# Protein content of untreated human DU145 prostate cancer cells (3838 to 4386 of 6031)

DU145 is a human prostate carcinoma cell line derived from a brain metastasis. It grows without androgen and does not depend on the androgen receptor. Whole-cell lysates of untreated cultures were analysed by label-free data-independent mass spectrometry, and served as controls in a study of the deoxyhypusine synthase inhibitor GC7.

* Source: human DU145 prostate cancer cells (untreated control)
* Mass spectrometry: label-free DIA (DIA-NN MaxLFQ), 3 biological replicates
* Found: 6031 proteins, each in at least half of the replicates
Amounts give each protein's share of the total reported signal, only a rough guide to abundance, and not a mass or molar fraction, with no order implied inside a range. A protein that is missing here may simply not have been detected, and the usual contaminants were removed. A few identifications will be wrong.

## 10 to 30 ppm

| Symbol | Name |
| --- | --- |
| AAR2 | Protein AAR2 homolog |
| ABI2 | Abl interactor 2 |
| ABL2 | Tyrosine-protein kinase ABL2 |
| ABT1 | Activator of basal transcription 1 |
| ACBD6 | Acyl-CoA-binding domain-containing protein 6 |
| ACTR8 | Actin-related protein 8 |
| ADAM17 | Disintegrin and metalloproteinase domain-containing protein 17 |
| AHCTF1 | Protein ELYS |
| AKAP1 | A-kinase anchor protein 1, mitochondrial |
| AKAP8L | A-kinase anchor protein 8-like |
| AKT1 | RAC-alpha serine/threonine-protein kinase |
| AKT2 | RAC-beta serine/threonine-protein kinase |
| ALG10/ALG10B | Dol-P-Glc:Glc(2)Man(9)GlcNAc(2)-PP-Dol alpha-1,2-glucosyltransferase |
| ALG13 | UDP-N-acetylglucosamine transferase subunit ALG13 |
| ALG6 | Dolichyl pyrophosphate Man9GlcNAc2 alpha-1,3-glucosyltransferase |
| ALKBH8 | tRNA (carboxymethyluridine(34)-5-O)-methyltransferase ALKBH8 |
| ANAPC5 | Anaphase-promoting complex subunit 5 |
| ANKRD13A | Ankyrin repeat domain-containing protein 13A |
| ANO10 | Anoctamin-10 |
| AP1G2 | AP-1 complex subunit gamma-like 2 |
| AP1S2 | AP-1 complex subunit sigma-2 |
| APBB2 | Amyloid beta precursor protein binding family B member 2 |
| APH1A | Gamma-secretase subunit APH-1A |
| APOBEC3B | DNA dC->dU-editing enzyme APOBEC-3B |
| APOOL | MICOS complex subunit MIC27 |
| ARHGAP35 | Rho GTPase-activating protein 35 |
| ARHGEF18 | Rho guanine nucleotide exchange factor 18 |
| ARHGEF26 | Rho guanine nucleotide exchange factor 26 |
| ARID2 | AT-rich interactive domain-containing protein 2 |
| ARIH2 | E3 ubiquitin-protein ligase ARIH2 |
| ARL8A/ARL8B | ADP-ribosylation factor-like protein 8A |
| ARMH3 | Armadillo-like helical domain-containing protein 3 |
| ATG4B | Cysteine protease ATG4B |
| ATG9A | Autophagy-related protein 9A |
| ATP11B | Phospholipid-transporting ATPase IF |
| ATP11C | Phospholipid-transporting ATPase IG |
| ATP5F1EP2 | ATP synthase subunit epsilon-like protein, mitochondrial |
| ATP6AP2 | Renin receptor |
| ATP6V1F | V-type proton ATPase subunit F |
| ATPAF1 | ATP synthase mitochondrial F1 complex assembly factor 1 |
| ATXN7L3B | Ataxin-7-like protein 3B |
| AURKB | Aurora kinase B |
| AVEN | Cell death regulator Aven |
| B3GALT6 | Beta-1,3-galactosyltransferase 6 |
| BABAM1 | BRISC and BRCA1-A complex member 1 |
| BCKDHB | 2-oxoisovalerate dehydrogenase subunit beta, mitochondrial |
| BCS1L | Mitochondrial chaperone BCS1 |
| BIRC2 | Baculoviral IAP repeat-containing protein 2 |
| BNIP2 | BCL2/adenovirus E1B 19 kDa protein-interacting protein 2 |
| BPGM | Bisphosphoglycerate mutase |
| BPHL | Serine hydrolase BPHL |
| BPTF | Nucleosome-remodeling factor subunit BPTF |
| C3 | Complement C3 |
| C9orf78 | Splicing factor C9orf78 |
| CALCOCO1 | Calcium-binding and coiled-coil domain-containing protein 1 |
| CALD1 | Caldesmon |
| CAMK1D | Calcium/calmodulin-dependent protein kinase type 1D |
| CAMSAP1 | Calmodulin-regulated spectrin-associated protein 1 |
| CARS2 | Probable cysteine--tRNA ligase, mitochondrial |
| CASP3 | Caspase-3 |
| CBX5 | Chromobox protein homolog 5 |
| CC2D1B | Coiled-coil and C2 domain-containing protein 1B |
| CCDC88A | Girdin |
| CCDC93 | Coiled-coil domain-containing protein 93 |
| CCNDBP1 | Cyclin-D1-binding protein 1 |
| CD109 | CD109 antigen |
| CD2BP2 | CD2 antigen cytoplasmic tail-binding protein 2 |
| CD320 | CD320 antigen |
| CDAN1 | Codanin-1 |
| CDC16 | Cell division cycle protein 16 homolog |
| CDC40 | Pre-mRNA-processing factor 17 |
| CDC42BPA | Serine/threonine-protein kinase MRCK alpha |
| CDC42EP4 | Cdc42 effector protein 4 |
| CDCA2 | Cell division cycle-associated protein 2 |
| CDK12 | Cyclin-dependent kinase 12 |
| CENPF | Centromere protein F |
| CEP250 | Centrosome-associated protein CEP250 |
| CEP55 | Centrosomal protein of 55 kDa |
| CEP76 | Centrosomal protein of 76 kDa |
| CEP97 | Centrosomal protein of 97 kDa |
| CERS6 | Ceramide synthase 6 |
| CHD1 | Chromodomain-helicase-DNA-binding protein 1 |
| CHD2 | Chromodomain-helicase-DNA-binding protein 2 |
| CHMP4A | Charged multivesicular body protein 4a |
| CHTOP | Chromatin target of PRMT1 protein |
| CKAP2 | Cytoskeleton-associated protein 2 |
| CLK2 | Dual specificity protein kinase CLK2 |
| CLN3 | Battenin |
| CLN6 | Ceroid-lipofuscinosis neuronal protein 6 |
| CLTB | Clathrin light chain B |
| CLU | Clusterin |
| COG1 | Conserved oligomeric Golgi complex subunit 1 |
| COG3 | Conserved oligomeric Golgi complex subunit 3 |
| COG8 | Conserved oligomeric Golgi complex subunit 8 |
| COL18A1 | Collagen alpha-1(XVIII) chain |
| COMMD8 | COMM domain-containing protein 8 |
| COQ6 | Ubiquinone biosynthesis monooxygenase COQ6, mitochondrial |
| COQ8B | Atypical kinase COQ8B, mitochondrial |
| COX7A2L | Cytochrome c oxidase subunit 7A2-like, mitochondrial |
| CPAP | Centrosomal P4.1-associated protein |
| CPSF4 | Cleavage and polyadenylation specificity factor subunit 4 |
| CPVL | Probable serine carboxypeptidase CPVL |
| CSNK1G3 | Casein kinase I isoform gamma-3 |
| CSRP2 | Cysteine and glycine-rich protein 2 |
| CTCF | Transcriptional repressor CTCF |
| CTDSPL2 | CTD small phosphatase-like protein 2 |
| CTNNAL1 | Alpha-catulin |
| CTU2 | Cytoplasmic tRNA 2-thiolation protein 2 |
| CUL7 | Cullin-7 |
| CUX1 | Homeobox protein cut-like 1 |
| CWC15 | Spliceosome-associated protein CWC15 homolog |
| CXorf38 | Uncharacterized protein CXorf38 |
| CYFIP2 | Cytoplasmic FMR1-interacting protein 2 |
| CYP20A1 | Cytochrome P450 20A1 |
| DAB2IP/RASAL2 | Disabled homolog 2-interacting protein |
| DAGLB | Diacylglycerol lipase-beta |
| DCAF1 | DDB1- and CUL4-associated factor 1 |
| DCAKD | Dephospho-CoA kinase domain-containing protein |
| DDHD2 | Triacylglycerol hydrolase DDHD2 |
| DESI1 | Desumoylating isopeptidase 1 |
| DHRS1 | Dehydrogenase/reductase SDR family member 1 |
| DHX35 | Probable ATP-dependent RNA helicase DHX35 |
| DHX40 | Probable ATP-dependent RNA helicase DHX40 |
| DICER1 | Endoribonuclease Dicer |
| DIPK2A | Divergent protein kinase domain 2A |
| DMAP1 | DNA methyltransferase 1-associated protein 1 |
| DPCD | Protein DPCD |
| DPH5 | Diphthine methyl ester synthase |
| DPH6 | Diphthine--ammonia ligase |
| DPP8 | Dipeptidyl peptidase 8 |
| DSCC1 | Sister chromatid cohesion protein DCC1 |
| DSN1 | Kinetochore-associated protein DSN1 homolog |
| DTD2 | D-aminoacyl-tRNA deacylase 2 |
| DTNBP1 | Dysbindin |
| DUS2 | tRNA-dihydrouridine(20) synthase [NAD(P)+]-like |
| DUSP11 | RNA/RNP complex-1-interacting phosphatase |
| DYNLRB1 | Dynein light chain roadblock-type 1 |
| DZIP3 | E3 ubiquitin-protein ligase DZIP3 |
| EDEM3 | ER degradation-enhancing alpha-mannosidase-like protein 3 |
| EHMT1 | Histone-lysine N-methyltransferase EHMT1 |
| EHMT2 | Histone-lysine N-methyltransferase EHMT2 |
| EIF4G3 | Eukaryotic translation initiation factor 4 gamma 3 |
| ELL | RNA polymerase II elongation factor ELL |
| ELOVL1 | Very long chain fatty acid elongase 1 |
| EML2 | Echinoderm microtubule-associated protein-like 2 |
| EML3 | Echinoderm microtubule-associated protein-like 3 |
| ENDOG | Endonuclease G, mitochondrial |
| ENPP4 | Bis(5'-adenosyl)-triphosphatase ENPP4 |
| EP400 | E1A-binding protein p400 |
| EPB41L1 | Band 4.1-like protein 1 |
| EPHX2 | Bifunctional epoxide hydrolase 2 |
| EPS8 | Epidermal growth factor receptor kinase substrate 8 |
| ESRP2 | Epithelial splicing regulatory protein 2 |
| ESS2 | Splicing factor ESS-2 homolog |
| ETNK1 | Ethanolamine kinase 1 |
| EVPL | Envoplakin |
| EXOC6 | Exocyst complex component 6 |
| EXOC6B | Exocyst complex component 6B |
| EXT2 | Exostosin-2 |
| EYA3 | Protein phosphatase EYA3 |
| EZH2 | Histone-lysine N-methyltransferase EZH2 |
| FAM111B | Serine protease FAM111B |
| FAM114A2 | Protein FAM114A2 |
| FANCD2 | Fanconi anemia group D2 protein |
| FBXO21 | F-box only protein 21 |
| FBXO4 | F-box only protein 4 |
| FBXW11 | F-box/WD repeat-containing protein 11 |
| FDX1 | Adrenodoxin, mitochondrial |
| FHIP2A | FHF complex subunit HOOK interacting protein 2A |
| FIBP | Acidic fibroblast growth factor intracellular-binding protein |
| FKBP15 | FK506-binding protein 15 |
| FLVCR1 | Choline/ethanolamine transporter FLVCR1 |
| FMR1 | Fragile X messenger ribonucleoprotein 1 |
| FNBP1 | Formin-binding protein 1 |
| FRG1 | Protein FRG1 |
| FTL | Ferritin light chain |
| FTSJ1 | tRNA (cytidine(32)/guanosine(34)-2'-O)-methyltransferase |
| FXN | Frataxin, mitochondrial |
| FYTTD1 | UAP56-interacting factor |
| FZD6 | Frizzled-6 |
| GADD45GIP1 | Large ribosomal subunit protein mL64 |
| GALNT1 | Polypeptide N-acetylgalactosaminyltransferase 1 |
| GEMIN2 | Gem-associated protein 2 |
| GET4 | Golgi to ER traffic protein 4 homolog |
| GHDC | GH3 domain-containing protein |
| GIT1 | ARF GTPase-activating protein GIT1 |
| GLMN | Glomulin |
| GLRX5 | Glutaredoxin-related protein 5, mitochondrial |
| GLYR1 | Cytokine-like nuclear factor N-PAC |
| GNB4 | Guanine nucleotide-binding protein subunit beta-4 |
| GOLGB1 | Golgin subfamily B member 1 |
| GOSR2 | Golgi SNAP receptor complex member 2 |
| GPR107 | Protein GPR107 |
| GRAMD1A | Protein Aster-A |
| GRIPAP1 | GRIP1-associated protein 1 |
| GTF2E2 | Transcription initiation factor IIE subunit beta |
| GUSB | Beta-glucuronidase |
| H2AC20/H2AC18 | Histone H2A type 2-C |
| HABP4 | Intracellular hyaluronan-binding protein 4 |
| HDAC4 | Histone deacetylase 4 |
| HDAC6 | Protein deacetylase HDAC6 |
| HDHD3 | Haloacid dehalogenase-like hydrolase domain-containing protein 3 |
| HEMK2 | Methyltransferase HEMK2 |
| HIKESHI | Protein Hikeshi |
| HIRIP3 | HIRA-interacting protein 3 |
| HLA-G | HLA class I histocompatibility antigen, alpha chain G |
| HMCN1 | Hemicentin-1 |
| HMGB2 | High mobility group protein B2 |
| HMMR | Hyaluronan mediated motility receptor |
| HOOK1 | Protein Hook homolog 1 |
| HPS5 | BLOC-2 complex member HPS5 |
| HUS1 | Checkpoint protein HUS1 |
| IKBKB | Inhibitor of nuclear factor kappa-B kinase subunit beta |
| IKBKG | NF-kappa-B essential modulator |
| INPP1 | Inositol polyphosphate 1-phosphatase |
| INTS13 | Integrator complex subunit 13 |
| INTS7 | Integrator complex subunit 7 |
| INTS8 | Integrator complex subunit 8 |
| ISCA2 | Iron-sulfur cluster assembly 2 homolog, mitochondrial |
| JAK1 | Tyrosine-protein kinase JAK1 |
| JPT2 | Jupiter microtubule associated homolog 2 |
| JUNB | Transcription factor JunB |
| KANK2 | KN motif and ankyrin repeat domain-containing protein 2 |
| KAT2A | Histone acetyltransferase KAT2A |
| KCMF1 | E3 ubiquitin-protein ligase KCMF1 |
| KCT2 | Keratinocyte-associated transmembrane protein 2 |
| KCTD12 | BTB/POZ domain-containing protein KCTD12 |
| KCTD5 | BTB/POZ domain-containing protein KCTD5 |
| KDSR | 3-ketodihydrosphingosine reductase |
| KIAA2013 | Uncharacterized protein KIAA2013 |
| KIF14 | Kinesin-like protein KIF14 |
| KIF21A | Kinesin-like protein KIF21A |
| KIN | DNA/RNA-binding protein KIN17 |
| KLC4 | Kinesin light chain 4 |
| KLF5 | Krueppel-like factor 5 |
| KLHL22 | Kelch-like protein 22 |
| LAMB2 | Laminin subunit beta-2 |
| LGALSL | Galectin-related protein |
| LIG4 | DNA ligase 4 |
| LIMD1 | LIM domain-containing protein 1 |
| LIPA | Lysosomal acid lipase/cholesteryl ester hydrolase |
| LMAN2L | VIP36-like protein |
| LMBR1 | Limb region 1 protein homolog |
| LMCD1 | LIM and cysteine-rich domains protein 1 |
| LPGAT1 | Acyl-CoA:lysophosphatidylglycerol acyltransferase 1 |
| LPIN1 | Phosphatidate phosphatase LPIN1 |
| LPIN2 | Phosphatidate phosphatase LPIN2 |
| LRCH3 | DISP complex protein LRCH3 |
| LRP1 | Prolow-density lipoprotein receptor-related protein 1 |
| LYSMD2 | LysM and putative peptidoglycan-binding domain-containing protein 2 |
| MAGED1 | Melanoma-associated antigen D1 |
| MAN1B1 | Endoplasmic reticulum mannosyl-oligosaccharide 1,2-alpha-mannosidase |
| MAPK8 | Mitogen-activated protein kinase 8 |
| MAPK9 | Mitogen-activated protein kinase 9 |
| MAPRE2 | Microtubule-associated protein RP/EB family member 2 |
| MAPRE3 | Microtubule-associated protein RP/EB family member 3 |
| MARK2 | Serine/threonine-protein kinase MARK2 |
| MAU2 | MAU2 chromatid cohesion factor homolog |
| MBD2 | Methyl-CpG-binding domain protein 2 |
| MBIP | MAP3K12-binding inhibitory protein 1 |
| MDN1 | Midasin |
| MED14 | Mediator of RNA polymerase II transcription subunit 14 |
| MED18 | Mediator of RNA polymerase II transcription subunit 18 |
| MED24 | Mediator of RNA polymerase II transcription subunit 24 |
| MED27 | Mediator of RNA polymerase II transcription subunit 27 |
| MEF2D | Myocyte-specific enhancer factor 2D |
| MET | Hepatocyte growth factor receptor |
| METTL14 | N(6)-adenosine-methyltransferase non-catalytic subunit METTL14 |
| MFAP1 | Microfibrillar-associated protein 1 |
| MFGE8 | Lactadherin |
| MFSD5 | Molybdate-anion transporter |
| MICAL1 | [F-actin]-monooxygenase MICAL1 |
| MICAL2 | [F-actin]-monooxygenase MICAL2 |
| MIEF1 | Mitochondrial ribosome and complex I assembly factor AltMIEF1 |
| MIER1 | Mesoderm induction early response protein 1 |
| MKLN1 | Muskelin |
| MKRN2 | E3 ubiquitin-protein ligase makorin-2 |
| MMACHC | Cyanocobalamin reductase / alkylcobalamin dealkylase |
| MMGT1 | ER membrane protein complex subunit 5 |
| MOCS3 | Adenylyltransferase and sulfurtransferase MOCS3 |
| MORF4L2 | Mortality factor 4-like protein 2 |
| MPDZ | Multiple PDZ domain protein |
| MRM3 | rRNA methyltransferase 3, mitochondrial |
| MRPL16 | Large ribosomal subunit protein uL16m |
| MRPL24 | Large ribosomal subunit protein uL24m |
| MRPL40 | Large ribosomal subunit protein mL40 |
| MRPL48 | Large ribosomal subunit protein mL48 |
| MRPL9 | Large ribosomal subunit protein bL9m |
| MRPS18A | Large ribosomal subunit protein mL66 |
| MT1G | Metallothionein-1G |
| MTCL1 | Microtubule cross-linking factor 1 |
| MTIF2 | Translation initiation factor IF-2, mitochondrial |
| MTMR2 | Phosphatidylinositol-3,5-bisphosphate 3-phosphatase MTMR2 |
| MTMR6 | Phosphatidylinositol-3,5-bisphosphate 3-phosphatase MTMR6 |
| MTR | Methionine synthase |
| MTX3 | Metaxin-3 |
| MYO1D | Unconventional myosin-Id |
| MYO9B | Unconventional myosin-IXb |
| NAA16 | N-alpha-acetyltransferase 16, NatA auxiliary subunit |
| NAA40 | N-alpha-acetyltransferase 40 |
| NAGLU | Alpha-N-acetylglucosaminidase |
| NAT1 | Arylamine N-acetyltransferase 1 |
| NCAPD3 | Condensin-2 complex subunit D3 |
| NCOA7 | Nuclear receptor coactivator 7 |
| NCOR2 | Nuclear receptor corepressor 2 |
| NFYB | Nuclear transcription factor Y subunit beta |
| NISCH | Nischarin |
| NMI | N-myc-interactor |
| NMNAT1 | Nicotinamide/nicotinic acid mononucleotide adenylyltransferase 1 |
| NOA1 | Nitric oxide-associated protein 1 |
| NOL3 | Nucleolar protein 3 |
| NOM1 | Nucleolar MIF4G domain-containing protein 1 |
| NOMO2 | BOS complex subunit NOMO2 |
| NPRL3 | GATOR1 complex protein NPRL3 |
| NR2C2AP | Nuclear receptor 2C2-associated protein |
| NRDE2 | Nuclear exosome regulator NRDE2 |
| NRF1 | Nuclear respiratory factor 1 |
| NSMCE4A | Non-structural maintenance of chromosomes element 4 homolog A |
| NUDT14 | Uridine diphosphate glucose pyrophosphatase NUDT14 |
| NUDT16 | U8 snoRNA-decapping enzyme |
| NUDT16L1 | Tudor-interacting repair regulator protein |
| NUF2 | Kinetochore protein Nuf2 |
| NUMBL | Numb-like protein |
| NUSAP1 | Nucleolar and spindle-associated protein 1 |
| NVL | Nuclear valosin-containing protein-like |
| NXT1 | NTF2-related export protein 1 |
| OCRL | Inositol polyphosphate 5-phosphatase OCRL |
| ODR4 | Protein odr-4 homolog |
| OIP5 | Protein Mis18-beta |
| OPLAH | 5-oxoprolinase |
| ORC4 | Origin recognition complex subunit 4 |
| OSMR | Oncostatin-M-specific receptor subunit beta |
| PAM16 | Mitochondrial import inner membrane translocase subunit TIM16 |
| PANK4 | 4'-phosphopantetheine phosphatase |
| PANX1 | Pannexin-1 |
| PARL | Presenilin-associated rhomboid-like protein, mitochondrial |
| PARP12 | Protein mono-ADP-ribosyltransferase PARP12 |
| PARVB | Beta-parvin |
| PAXBP1 | PAX3- and PAX7-binding protein 1 |
| PCCB | Propionyl-CoA carboxylase beta chain, mitochondrial |
| PDRG1 | p53 and DNA damage-regulated protein 1 |
| PEG10 | Retrotransposon-derived protein PEG10 |
| PEX14 | Peroxisomal membrane protein PEX14 |
| PGGT1B | Geranylgeranyl transferase type-1 subunit beta |
| PGM2L1 | Glucose 1,6-bisphosphate synthase |
| PHC2 | Polyhomeotic-like protein 2 |
| PHF2 | Lysine-specific demethylase PHF2 |
| PHKB | Phosphorylase b kinase regulatory subunit beta |
| PHLDA1 | Pleckstrin homology-like domain family A member 1 |
| PHPT1 | 14 kDa phosphohistidine phosphatase |
| PIEZO1 | Piezo-type mechanosensitive ion channel component 1 |
| PIGG | GPI ethanolamine phosphate transferase 2, catalytic subunit |
| PIK3C2A | Phosphatidylinositol 4-phosphate 3-kinase C2 domain-containing subunit alpha |
| PIK3C3 | Phosphatidylinositol 3-kinase catalytic subunit type 3 |
| PIK3R2 | Phosphatidylinositol 3-kinase regulatory subunit beta |
| PIP5K1A | Phosphatidylinositol 4-phosphate 5-kinase type-1 alpha |
| PLEKHG3 | Pleckstrin homology domain-containing family G member 3 |
| PLPP3 | Phospholipid phosphatase 3 |
| PLSCR1 | Phospholipid scramblase 1 |
| PMF1 | Polyamine-modulated factor 1 |
| POLA1 | DNA polymerase alpha catalytic subunit |
| POLR3A | DNA-directed RNA polymerase III subunit RPC1 |
| POMGNT1 | Protein O-linked-mannose beta-1,2-N-acetylglucosaminyltransferase 1 |
| POP4 | Ribonuclease P protein subunit p29 |
| POP5 | Ribonuclease P/MRP protein subunit POP5 |
| PPCDC | Phosphopantothenoylcysteine decarboxylase |
| PPIP5K2 | Inositol hexakisphosphate and diphosphoinositol-pentakisphosphate kinase 2 |
| PPL | Periplakin |
| PPP1R21 | Protein phosphatase 1 regulatory subunit 21 |
| PRCP | Lysosomal Pro-X carboxypeptidase |
| PRKAB1 | 5'-AMP-activated protein kinase subunit beta-1 |
| PRKCD | Protein kinase C delta type |
| PRKD2 | Serine/threonine-protein kinase D2 |
| PROSER2 | Proline and serine-rich protein 2 |
| PRPF18 | Pre-mRNA-splicing factor 18 |
| PRPF39 | Pre-mRNA-processing factor 39 |
| PRSS23 | Serine protease 23 |
| PSMD10 | 26S proteasome non-ATPase regulatory subunit 10 |
| PTK7 | Inactive tyrosine-protein kinase 7 |
| PTPN14 | Tyrosine-protein phosphatase non-receptor type 14 |
| PTPN6 | Tyrosine-protein phosphatase non-receptor type 6 |
| PTPRA | Receptor-type tyrosine-protein phosphatase alpha |
| PTPRE | Receptor-type tyrosine-protein phosphatase epsilon |
| PUDP | Pseudouridine-5'-phosphatase |
| PYGO2 | Pygopus homolog 2 |
| QPCTL | Glutaminyl-peptide cyclotransferase-like protein |
| QRSL1 | Glutamyl-tRNA(Gln) amidotransferase subunit A, mitochondrial |
| RAB11FIP5 | Rab11 family-interacting protein 5 |
| RAB12 | Ras-related protein Rab-12 |
| RABEP2 | Rab GTPase-binding effector protein 2 |
| RABGAP1L | Rab GTPase-activating protein 1-like |
| RABGEF1 | Rab5 GDP/GTP exchange factor |
| RALA | Ras-related protein Ral-A |
| RALB | Ras-related protein Ral-B |
| RANBP10 | Ran-binding protein 10 |
| RAPH1 | Ras-associated and pleckstrin homology domains-containing protein 1 |
| RBCK1 | RanBP-type and C3HC4-type zinc finger-containing protein 1 |
| RBM19 | Probable RNA-binding protein 19 |
| RBM26 | RNA-binding protein 26 |
| RBM5 | RNA-binding protein 5 |
| RBMS1 | RNA-binding motif, single-stranded-interacting protein 1 |
| RBPJ | Recombining binding protein suppressor of hairless |
| RFK | Riboflavin kinase |
| RFX1 | MHC class II regulatory factor RFX1 |
| RFX5 | DNA-binding protein RFX5 |
| RHBDD2 | Rhomboid domain-containing protein 2 |
| RICTOR | Rapamycin-insensitive companion of mTOR |
| RIGI | Antiviral innate immune response receptor RIG-I |
| RIOK1 | Serine/threonine-protein kinase RIO1 |
| RIPK2 | Receptor-interacting serine/threonine-protein kinase 2 |
| RNF25 | E3 ubiquitin-protein ligase RNF25 |
| RNGTT | mRNA-capping enzyme |
| RP2 | Protein XRP2 |
| RPF1 | Ribosome production factor 1 |
| RRAGC | Ras-related GTP-binding protein C |
| RRM2B | Ribonucleoside-diphosphate reductase subunit M2 B |
| RSPRY1 | RING finger and SPRY domain-containing protein 1 |
| RTF2 | Replication termination factor 2 |
| RUFY2 | RUN and FYVE domain-containing protein 2 |
| SCAF11 | Protein SCAF11 |
| SCFD2 | Sec1 family domain-containing protein 2 |
| SCLY | Selenocysteine lyase |
| SEC14L2 | SEC14-like protein 2 |
| SERINC1 | Serine incorporator 1 |
| SERPINB8 | Serpin B8 |
| SETD7 | Histone-lysine N-methyltransferase SETD7 |
| SF3A2 | Splicing factor 3A subunit 2 |
| SFSWAP | Splicing factor, suppressor of white-apricot homolog |
| SFXN2 | Sideroflexin-2 |
| SFXN4 | Sideroflexin-4 |
| SGPP1 | Sphingosine-1-phosphate phosphatase 1 |
| SH3BP1 | SH3 domain-binding protein 1 |
| SH3PXD2B | SH3 and PX domain-containing protein 2B |
| SHPK | Sedoheptulokinase |
| SLC12A2 | Solute carrier family 12 member 2 |
| SLC1A4 | Neutral amino acid transporter A |
| SLC20A1 | Sodium-dependent phosphate transporter 1 |
| SLC25A15 | Mitochondrial ornithine transporter 1 |
| SLC25A17 | Peroxisomal membrane protein PMP34 |
| SLC25A20 | Mitochondrial carnitine/acylcarnitine carrier protein |
| SLC35E1 | Solute carrier family 35 member E1 |
| SLC38A10 | Solute carrier family 38 member 10 |
| SLC39A1 | Zinc transporter ZIP1 |
| SLC5A3 | Sodium/myo-inositol cotransporter |
| SLC7A11 | Cystine/glutamate transporter |
| SLCO4A1 | Solute carrier organic anion transporter family member 4A1 |
| SLMAP | Sarcolemmal membrane-associated protein |
| SMAD1/SMAD5 | Mothers against decapentaplegic homolog 1 |
| SMARCAL1 | SWI/SNF-related matrix-associated actin-dependent regulator of chromatin subfamily A-like protein 1 |
| SMG1 | Serine/threonine-protein kinase SMG1 |
| SP100 | Nuclear autoantigen Sp-100 |
| SPAST | Spastin |
| SPATA20 | Spermatogenesis-associated protein 20 |
| SPATS2 | Spermatogenesis-associated serine-rich protein 2 |
| SPC25 | Kinetochore protein Spc25 |
| SRA1 | Steroid receptor RNA activator 1 |
| STAU2 | Double-stranded RNA-binding protein Staufen homolog 2 |
| STK3 | Serine/threonine-protein kinase 3 |
| STX16 | Syntaxin-16 |
| SURF6 | Surfeit locus protein 6 |
| SYNRG | Synergin gamma |
| TAF2 | Transcription initiation factor TFIID subunit 2 |
| TAF6L | TAF6-like RNA polymerase II p300/CBP-associated factor-associated factor 65 kDa subunit 6L |
| TARS3 | Threonine--tRNA ligase 2, cytoplasmic |
| TBC1D13 | TBC1 domain family member 13 |
| TBC1D22A | TBC1 domain family member 22A |
| TBC1D23 | TBC1 domain family member 23 |
| TBCEL | Tubulin-specific chaperone cofactor E-like protein |
| TBCK | TBC domain-containing protein kinase-like protein |
| TDRD7 | Tudor domain-containing protein 7 |
| TEAD1 | Transcriptional enhancer factor TEF-1 |
| TENT4B | Terminal nucleotidyltransferase 4B |
| TGFB1 | Transforming growth factor beta-1 proprotein |
| THEM4 | Acyl-coenzyme A thioesterase THEM4 |
| TIMM17A | Mitochondrial import inner membrane translocase subunit Tim17-A |
| TIMMDC1 | Complex I assembly factor TIMMDC1, mitochondrial |
| TM7SF2 | Delta(14)-sterol reductase TM7SF2 |
| TMCC3 | Transmembrane and coiled-coil domain protein 3 |
| TMEM179B | Transmembrane protein 179B |
| TMEM209 | Transmembrane protein 209 |
| TMEM223 | Transmembrane protein 223 |
| TMEM230 | Transmembrane protein 230 |
| TMEM35B | Transmembrane protein 35B |
| TMEM41B | Transmembrane protein 41B |
| TMEM63A | Mechanosensitive cation channel TMEM63A |
| TMEM70 | Transmembrane protein 70, mitochondrial |
| TMF1 | TATA element modulatory factor |
| TMX4 | Thioredoxin-related transmembrane protein 4 |
| TNFAIP3 | Tumor necrosis factor alpha-induced protein 3 |
| TNFRSF10A | Tumor necrosis factor receptor superfamily member 10A |
| TOM1 | Target of Myb1 membrane trafficking protein |
| TOP3A | DNA topoisomerase 3-alpha |
| TRABD | TraB domain-containing protein |
| TRAPPC6B | Trafficking protein particle complex subunit 6B |
| TRIM11 | E3 ubiquitin-protein ligase TRIM11 |
| TRIM32 | E3 ubiquitin-protein ligase TRIM32 |
| TRIM33 | E3 ubiquitin-protein ligase TRIM33 |
| TRIM4 | E3 ubiquitin-protein ligase TRIM4 |
| TRIM46 | Tripartite motif-containing protein 46 |
| TRIO | Triple functional domain protein |
| TRIP4 | Activating signal cointegrator 1 |
| TRMT1 | tRNA (guanine(26)-N(2))-dimethyltransferase |
| TSC2 | Tuberin |
| TSPAN13 | Tetraspanin-13 |
| TTF2 | Transcription termination factor 2 |
| TTI2 | TELO2-interacting protein 2 |
| TUT7 | Terminal uridylyltransferase 7 |
| TXLNG | Gamma-taxilin |
| TXNDC15 | Thioredoxin domain-containing protein 15 |
| UBA5 | Ubiquitin-like modifier-activating enzyme 5 |
| UBE2G1 | Ubiquitin-conjugating enzyme E2 G1 |
| UBR2 | E3 ubiquitin-protein ligase UBR2 |
| UGCG | Ceramide glucosyltransferase |
| UPF3B | Regulator of nonsense transcripts 3B |
| USP3 | Ubiquitin carboxyl-terminal hydrolase 3 |
| USP4 | Ubiquitin carboxyl-terminal hydrolase 4 |
| UTP11 | Probable U3 small nucleolar RNA-associated protein 11 |
| VAMP8 | Vesicle-associated membrane protein 8 |
| VARS2 | Valine--tRNA ligase, mitochondrial |
| VIPAS39 | Spermatogenesis-defective protein 39 homolog |
| VPS11 | Vacuolar protein sorting-associated protein 11 homolog |
| VPS13C | Intermembrane lipid transfer protein VPS13C |
| VPS33B | Vacuolar protein sorting-associated protein 33B |
| VPS35L | VPS35 endosomal protein-sorting factor-like |
| VPS72 | Vacuolar protein sorting-associated protein 72 homolog |
| VWA8 | von Willebrand factor A domain-containing protein 8 |
| WDFY1 | WD repeat and FYVE domain-containing protein 1 |
| WDR20 | WD repeat-containing protein 20 |
| WDR48 | WD repeat-containing protein 48 |
| WDR62 | WD repeat-containing protein 62 |
| WDR7 | WD repeat-containing protein 7 |
| WIPF2 | WAS/WASL-interacting protein family member 2 |
| XPR1 | Solute carrier family 53 member 1 |
| YAP1 | Transcriptional coactivator YAP1 |
| YIPF5 | Protein YIPF5 |
| YIPF6 | Protein YIPF6 |
| YPEL5 | Protein yippee-like 5 |
| ZBTB10 | Zinc finger and BTB domain-containing protein 10 |
| ZC3H11B/ZC3H11A | Zinc finger CCCH domain-containing protein 11B |
| ZC3H4 | Zinc finger CCCH domain-containing protein 4 |
| ZC3HAV1L | Zinc finger CCCH-type antiviral protein 1-like |
| ZCCHC4 | rRNA N(6)-adenosine-methyltransferase ZCCHC4 |
| ZDHHC13 | Palmitoyltransferase ZDHHC13 |
| ZDHHC20 | Palmitoyltransferase ZDHHC20 |
| ZDHHC5 | Palmitoyltransferase ZDHHC5 |
| ZFP36L1 | mRNA decay activator protein ZFP36L1 |
| ZMYND8 | MYND-type zinc finger-containing chromatin reader ZMYND8 |
| ZNF830 | Zinc finger protein 830 |
| ZWINT | Outer kinetochore KNL1 complex subunit ZWINT |